**Drosophila melanogaster EG:17E2.1 – LD17911p**

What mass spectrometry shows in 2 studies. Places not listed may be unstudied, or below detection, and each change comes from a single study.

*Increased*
  salm knockdown vs wild type, in indirect flight muscles of adult Drosophila melanogaster: 2.1× (n=2)

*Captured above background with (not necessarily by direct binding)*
  NTAP-Ph pull-down vs mock pull-down, in anti-protein A pull-downs from cryo-milled Drosophila melanogaster embryos: quantified only in NTAP-Ph (n=3)

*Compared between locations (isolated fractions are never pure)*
  jump muscle vs flight muscle, in Drosophila melanogaster: 6.7× higher (n=2)